Title: CDK4 inhibitor versus untreated human mesenchymal stem cells after one day of adipogenic induction

Human mesenchymal stem cells were induced toward adipocytes for one day in the presence or absence of a CDK4 inhibitor. CDK4, with D-type cyclins, phosphorylates the retinoblastoma protein to allow G1-to-S progression and has been implicated in the control of adipogenesis.

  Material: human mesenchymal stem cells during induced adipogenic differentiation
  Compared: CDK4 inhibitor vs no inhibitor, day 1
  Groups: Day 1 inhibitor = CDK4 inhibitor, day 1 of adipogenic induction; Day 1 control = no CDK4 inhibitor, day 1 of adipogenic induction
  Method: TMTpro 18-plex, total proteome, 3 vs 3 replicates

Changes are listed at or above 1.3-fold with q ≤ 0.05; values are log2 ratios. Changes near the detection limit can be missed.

Of 6259 proteins compared, 1 was higher and none lower in “Day 1 inhibitor” than in “Day 1 control”.

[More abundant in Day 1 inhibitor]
CYP1B1 [Q16678]: +1.4, q=0.04.

Cytochrome P450 1B1 rises with the inhibitor. CYP1B1 is strongly induced by the aryl hydrocarbon receptor in response to many small aromatic compounds, so this may be an effect of the drug itself rather than of reduced CDK4 activity.